# Oryza sativa LOC_Os10g41440, KH domain-containing protein, putative, expressed

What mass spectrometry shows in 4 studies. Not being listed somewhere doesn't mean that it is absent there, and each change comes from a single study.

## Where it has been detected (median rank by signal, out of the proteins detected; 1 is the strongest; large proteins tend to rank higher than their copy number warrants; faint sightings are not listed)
leaf; no. 610 of 2900 (3 studies, 510 to 2000)
leaf (Oryza sativa with Magnaporthe oryzae); no. 1100 of 2300 (1 study)
shoot (Oryza sativa with Rhizoctonia solani); no. 1900 of 4300 (1 study)
shoot; no. 1900 of 4300 (1 study)